== Rattus norvegicus Phactr1 – Phosphatase and actin regulator 1 [P62024] ==

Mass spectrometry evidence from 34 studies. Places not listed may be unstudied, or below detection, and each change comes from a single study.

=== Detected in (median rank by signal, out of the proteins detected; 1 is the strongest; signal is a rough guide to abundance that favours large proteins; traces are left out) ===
- visual cortex | #320 of 1900 (1 study)
- nucleus accumbens | #850 of 5900 (2 studies, 380 to 1300)
- medial prefrontal cortex | #880 of 4500 (1 study)
- frontal cortex | #1000 of 5800 (2 studies, 730 to 1300)
- hippocampus | #1200 of 4400 (9 studies, middle half 1100 to 1400)
- neocortex | #1000 of 3300 (1 study)
- brain | #1100 of 3300 (8 studies, middle half 920 to 1300)
- medial amygdala | #1400 of 4500 (1 study)
- cerebellar white matter | #1500 of 4900 (1 study)
- cerebral cortex | #1400 of 3900 (1 study)
- lateral septum | #1400 of 3800 (1 study)
- cerebellum molecular layer | #2900 of 5100 (1 study)
- trigeminal ganglion | #3100 of 4800 (1 study)
- INS-1E cells | #4600 of 10000 (1 study)
- spinal cord | #4000 of 6200 (3 studies, 2500 to 4200)

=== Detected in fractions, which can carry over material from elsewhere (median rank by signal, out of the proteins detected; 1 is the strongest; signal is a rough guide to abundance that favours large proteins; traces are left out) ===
- striatum, membranes | #420 of 2400 (1 study)
- frontal cortex, synaptosomes | #1200 of 6700 (1 study)

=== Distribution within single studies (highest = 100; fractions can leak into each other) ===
- brain 100, kidney 18, lung 17, testis 8
- fractions of INS-1E cells: cytoplasm 100, whole 35, nucleus 6, membranes 5

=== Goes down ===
- thapsigargin 200 nM (24 h) vs untreated — rat INS-1E insulinoma cells — 1.4-fold (n=2)

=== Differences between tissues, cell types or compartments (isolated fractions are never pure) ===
- synaptic vesicle fraction vs synaptosome fraction — Rattus norvegicus brain — 8.9-fold lower (n=3)
- cytoplasm vs total lysate — Rattus norvegicus INS-1E cells — 2.2-fold higher (n=3)
- membrane fraction vs total lysate — Rattus norvegicus INS-1E cells — 8.4-fold lower (n=3)
- nucleus vs total lysate — Rattus norvegicus INS-1E cells — 6.5-fold lower (n=3)
- liver vs brain — Rattus norvegicus — 11-fold lower (n=8, technical repeats)

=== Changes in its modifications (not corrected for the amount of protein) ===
- S67 phosphorylation (P62024): cyclosporine A (3 days) vs saline vehicle — kidney of Wistar rats — 1.7-fold lower (n=4)